# PA5136, Exo-alpha-sialidase in Pseudomonas aeruginosa

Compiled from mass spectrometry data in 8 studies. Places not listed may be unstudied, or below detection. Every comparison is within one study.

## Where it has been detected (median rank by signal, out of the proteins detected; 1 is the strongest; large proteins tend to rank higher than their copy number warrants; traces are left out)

• cultured cells (Pseudomonas aeruginosa with Pseudomonas phage WCHPA-P1): no. 1100 of 3400 (1 study)
• cultured cells (Pseudomonas aeruginosa with Pseudomonas phage phiKZ): no. 1300 of 3000 (2 studies, 1100 to 1600)
• cultured cells: no. 1700 of 3500 (6 studies, 1000 to 2800)

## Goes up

• Pseudomonas aeruginosa clinical isolate LESB58 grown in cation-adjusted Mueller-Hinton broth; carbenicillin (4 h) vs untreated 4 h control: 2.4-fold (n=4)
• Pseudomonas aeruginosa clinical isolate LESlike1 grown in cation-adjusted Mueller-Hinton broth; carbenicillin (4 h) vs untreated 4 h control: 6.6-fold (n=4)

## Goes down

• Pseudomonas aeruginosa clinical isolate LESB58 grown in cation-adjusted Mueller-Hinton broth; hydrogen peroxide (2 h) vs untreated 2 h control: 2.3-fold (n=4)
• Pseudomonas aeruginosa PAO1 cells; 10 µM D3 vs DMSO: 1.5-fold (n=4)